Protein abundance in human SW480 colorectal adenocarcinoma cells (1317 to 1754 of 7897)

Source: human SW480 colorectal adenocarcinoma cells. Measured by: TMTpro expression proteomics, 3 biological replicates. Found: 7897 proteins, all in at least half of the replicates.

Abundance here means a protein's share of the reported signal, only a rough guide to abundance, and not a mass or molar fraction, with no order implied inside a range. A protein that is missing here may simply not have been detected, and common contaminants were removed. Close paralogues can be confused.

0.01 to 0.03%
- AATF
- ABCB7
- ABCD3
- ACOX1
- AGL
- AHCTF1
- AIFM2
- AK1
- AK3
- AKAP9
- AKR7A2
- ALDH16A1
- ALDH5A1
- AMPD2
- ANKHD1
- AP2S1
- AP3D1
- APRT
- AQR
- ARFGAP2
- ARGLU1
- ARHGEF1
- ARHGEF2
- ARID1A
- ARL3
- ARL6IP1
- ARL8B
- ARPC1A
- ARPC5L
- ATP2B1
- ATP5PO
- ATP6V1G1
- ATRX
- ATXN10
- ATXN2
- BAIAP2
- BAIAP2L1
- BANF1
- BCAP29
- BCCIP
- BIN1
- BOD1L1
- BPNT1
- BTF3L4
- BYSL
- CAB39
- CARS2
- CCDC124
- CD2AP
- CD46
- CDC23
- CDC73
- CDK11B
- CDK6
- CENPV
- CFAP298
- CFDP1
- CHD1
- CHMP2A
- CHMP5
- CHTOP
- CIRBP
- CISD1
- CLIC4
- CLIP1
- CLTA
- CMPK1
- CNOT3
- COA7
- COLGALT1
- COMT
- COPG2
- COPS3
- COPS5
- COPS6
- COPZ1
- CPSF1
- CPSF3
- CRIP2
- CRMP1
- CRNKL1
- CSNK2A2
- CSRP2
- CSTF2
- CTSZ
- CUL2
- CUL4A
- CUL5
- CYFIP1
- CYRIB
- DARS2
- DCPS
- DCXR
- DDAH2
- DDX56
- DECR1
- DENR
- DERA
- DFFA
- DHCR7
- DHX30
- DHX36
- DHX38
- DNAAF5
- DNAJC3
- DNAJC9
- DOCK7
- DRG2
- DYNC1I2
- DYNC1LI2
- EDF1
- EHD4
- EIF1B
- EIF2B3
- EIF2B5
- EIF6
- ELOB
- ELP1
- ELP2
- EMG1
- ENO2
- ERLIN2
- ESF1
- ESRP1
- ESYT2
- EXOC4
- EXOSC8
- FAM120A
- FHL2
- FIBP
- FKBP10
- FKBP5
- FKBP8
- FLII
- FNBP1L
- FTSJ3
- FXR2
- GALNT7
- GBE1
- GDI1
- GLS
- GMPR2
- GNAI2
- GNG5
- GNL3L
- GNPNAT1
- GOLGB1
- GORASP2
- GPKOW
- GRIPAP1
- GRK2
- GRSF1
- GSK3B
- GTF3C4
- GYS1
- H1-3
- H2AZ2
- H3-7
- HAT1
- HCCS
- HDAC1
- HELLS
- HEXA
- HIP1
- HLA-C
- HM13
- HMBS
- HMGCS1
- HMGN1
- HMGN5
- HNRNPLL
- IGF2BP2
- IGF2BP3
- ILKAP
- ILVBL
- INTS13
- IPO4
- ISOC1
- JPT2
- KDM1A
- KIF11
- KIF2A
- KRAS
- LAMP1
- LANCL2
- LIG3
- LMAN2
- LNPEP
- LSM4
- LSM6
- MAD1L1
- MAP7D2
- MARCKS
- MBD3
- MBNL1
- MCMBP
- MDC1
- ME1
- MEPCE
- MESD
- MIA3
- MISP
- MOGS
- MORF4L1
- MPI
- MRI1
- MRPL15
- MRPL17
- MRPL3
- MRPL58
- MRPS15
- MRPS2
- MRPS27
- MRPS31
- MRPS34
- MRPS9
- MT-CO2
- MTOR
- MTPN
- MYDGF
- MYO18A
- NAA10
- NAA25
- NAE1
- NAPRT
- NAXE
- NCOA5
- NDRG3
- NDUFA10
- NDUFAF2
- NDUFV1
- NELFB
- NIFK
- NIPSNAP1
- NLN
- NMT1
- NOC2L
- NOC3L
- NOL10
- NOL6
- NOP16
- NOSIP
- NPC2
- NSUN5
- NT5C3A
- NT5DC1
- NUDCD1
- NUDCD3
- NUDT5
- NUFIP2
- NUP160
- NUP188
- NUP50
- NUTF2
- NXF1
- OSBPL3
- PACSIN2
- PAF1
- PAK4
- PAPOLA
- PAPSS1
- PAWR
- PBDC1
- PCK2
- PDCD6
- PDHX
- PDP1
- PFDN4
- PFDN6
- PFN2
- PHF5A
- PICALM
- PITPNA
- PITPNB
- PLCG1
- PLRG1
- PMPCB
- POFUT1
- POLR1A
- POLR1B
- POLR2H
- PPAN
- PPIE
- PPIG
- PPP1CB
- PPP1R10
- PPP1R7
- PPP2R2A
- PPP3CA
- PPP4R3A
- PPP6R3
- PPT1
- PQBP1
- PRDX4
- PREB
- PRKACA
- PRMT3
- PROX1
- PRP4K
- PRPF3
- PRPF4
- PRPS2
- PSMB1
- PSMB4
- PSMD10
- PSMD7
- PSMF1
- PSMG2
- PSPH
- PTCD3
- PTPN1
- PTPN2
- PUM1
- PWP2
- PXN
- RAB35
- RAB3GAP2
- RABEP1
- RAC1
- RAD21
- RANBP3
- RAP1GDS1
- RB1
- RBM17
- RBM26
- RBM27
- RBM8A
- RHEB
- RNASEH2A
- RNF20
- RNMT
- RNPEP
- ROCK1
- RPF2
- RPIA
- RPL7L1
- RPS17
- RPS23
- RPS6KA1
- RRM2
- RRP1
- RRP9
- RRS1
- RTF2
- SACM1L
- SAFB2
- SAMHD1
- SARG
- SCCPDH
- SEC22B
- SEH1L
- SERPINB6
- SERPINB9
- SETD3
- SH3BGRL3
- SH3GL1
- SHTN1
- SIN3A
- SKP1
- SLC16A1
- SLC25A10
- SLC4A1AP
- SMNDC1
- SNX1
- SNX12
- SNX9
- SPAG9
- SPATS2L
- SPCS2
- SPR
- SPTLC1
- SRPRA
- SRPRB
- SRSF10
- SRSF11
- STAT3
- STK24
- STT3A
- STT3B
- SUGP2
- SUN1
- TBCE
- TBL1XR1
- TECR
- TFG
- THOC1
- THOC5
- TIPRL
- TKFC
- TM9SF2
- TM9SF3
- TM9SF4
- TMA7
- TMED2
- TMEM43
- TNS3
- TP53BP1
- TRIP11
- TRIP12
- TRIP13
- TRMT112
- TRRAP
- TSN
- TSNAX
- TSPYL4
- TTN
- TWF1
- TWF2
- UBE2K
- UBE2L3
- UBE2V1
- UBE3A
- UBFD1
- UBL4A
- UBXN7
- UCHL5
- UFD1
- UMPS
- USP10
- USP15
- USP47
- UTP4
- UTP6
- VPS4B
- WDHD1
- WDR70
- WDR75
- WFS1
- XPNPEP1
- XRCC1
- YARS2
- ZC3H11A
- ZC3H4
- ZMPSTE24
- ZMYND8
- ZNF207
- ZNF598
- ZPR1